== Pseudomonas aeruginosa Probable AGCS sodium/alanine/glycine symporter (PA2252) [Q9I1L7] ==

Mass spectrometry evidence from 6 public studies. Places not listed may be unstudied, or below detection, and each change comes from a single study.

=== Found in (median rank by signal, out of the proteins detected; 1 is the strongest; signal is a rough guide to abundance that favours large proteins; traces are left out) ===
• cultured cells (Pseudomonas aeruginosa with Pseudomonas phage WCHPA-P1)	#260 of 3400 (1 study)
• cultured cells (Pseudomonas aeruginosa with Pseudomonas phage phiKZ)	#900 of 3000 (2 studies, 870 to 920)
• cultured cells	#1200 of 3500 (4 studies, 920 to 1600)

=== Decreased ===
• 10 µM D3 vs DMSO [Pseudomonas aeruginosa PAO1 cells]: 1.6-fold (n=4)